**Bos taurus NDUFA4 Cytochrome c oxidase subunit NDUFA4**

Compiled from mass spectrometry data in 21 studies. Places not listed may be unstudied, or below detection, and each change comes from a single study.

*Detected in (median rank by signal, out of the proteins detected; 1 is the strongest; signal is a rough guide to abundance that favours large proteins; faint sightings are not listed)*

• granulosa cells | rank 390 of 4100 (1 study)
• longissimus thoracis muscle | rank 210 of 600 (1 study)
• testis | rank 700 of 4400 (1 study)
• kidney | rank 810 of 5200 (1 study)
• cerebral cortex | rank 400 of 1200 (1 study)
• skeletal muscle | rank 350 of 940 (1 study)
• cumulus cells | rank 600 of 2100 (1 study)
• myoblasts | rank 980 of 4800 (1 study)
• MDBK cells (Bos taurus with Caprine alphaherpesvirus 1) | rank 880 of 3100 (1 study)
• anterior pituitary | rank 990 of 3800 (1 study)
• MDBK cells | rank 930 of 3100 (1 study)
• blastocyst | rank 810 of 2200 (2 studies, 510 to 1100)
• endometrial epithelial cells | rank 720 of 1700 (1 study)
• arcuate nucleus | rank 1700 of 4300 (1 study)
• 4-6 cell embryo | rank 1100 of 1600 (1 study)
• embryo | rank 1200 of 1700 (1 study)

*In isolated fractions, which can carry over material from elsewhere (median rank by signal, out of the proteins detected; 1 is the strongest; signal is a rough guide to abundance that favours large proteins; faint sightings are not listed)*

• heart, mitochondria | rank 9 of 3500 (1 study)
• retinal rod outer segment discs, membranes | rank 19 of 380 (1 study)
• rod outer segments, membranes | rank 190 of 2900 (1 study)

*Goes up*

• primary bovine myoblast lines derived from skeletal muscle and expanded in culture; conventional differentiation medium vs undifferentiated myoblasts in myoblast medium: 1.5x (n=2)

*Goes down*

• corpus luteum of German Fleckvieh dairy cows; pregnancy month >7 vs month 1-2: 2x (n=8)

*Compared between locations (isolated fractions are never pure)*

• insoluble fraction of lens cortex fiber cells from bovine lenses; outer cortex region 1 vs outer cortex region 2: 2.4x lower (n=4)
• insoluble fraction of lens cortex fiber cells from bovine lenses; outer cortex region 2 vs inner cortex: 3.2x higher (n=4)
• Bos taurus decellularized extracellular matrix; ovarian cortex vs ovarian medulla: 1.8x higher (n=10)